Vesicle associated membrane protein 7 (VAMP7), Sus scrofa

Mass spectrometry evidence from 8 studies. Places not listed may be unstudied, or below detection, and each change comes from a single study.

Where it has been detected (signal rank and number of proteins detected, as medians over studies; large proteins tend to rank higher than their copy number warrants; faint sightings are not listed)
- lung — no. 2400 of 6100 (1 study)
- pancreatic ductal organoids — no. 3300 of 8300 (1 study)
- pituitary gland — no. 3100 of 6400 (1 study)
- pancreas — no. 3100 of 6000 (1 study)
- anterior pituitary cells — no. 3300 of 6400 (1 study)
- lung — no. 3100 of 4600 (1 study)
- caudate nucleus — no. 3400 of 5100 (1 study)
- liver — no. 3700 of 5600 (1 study)